## ITGAM, Integrin subunit alpha M in Sus scrofa

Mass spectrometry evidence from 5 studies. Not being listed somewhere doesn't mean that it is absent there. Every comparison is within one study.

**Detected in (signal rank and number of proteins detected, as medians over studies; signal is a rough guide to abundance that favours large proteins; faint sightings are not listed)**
lung — no. 1300 of 4600 (1 study)
proximal colon — no. 1500 of 3500 (1 study)
endometrium — no. 2800 of 5100 (1 study)
pituitary gland — no. 3900 of 6400 (1 study)
lung — no. 4100 of 6100 (1 study)